== MYLPF (Myosin regulatory light chain 2, skeletal muscle isoform) in Gallus gallus ==

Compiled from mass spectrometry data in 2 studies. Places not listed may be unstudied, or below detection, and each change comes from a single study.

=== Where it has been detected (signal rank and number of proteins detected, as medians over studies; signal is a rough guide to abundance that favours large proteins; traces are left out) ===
* breast muscle — rank 11 of 400 (1 study)
* chondrogenic micromass culture — rank 3800 of 5900 (1 study)

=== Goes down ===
* chondrogenic micromass cultures from chicken embryonic limb bud chondroprogenitor cells | day 15 vs day 1 of chondrogenic culture | quantified only in Day 1 (n=3)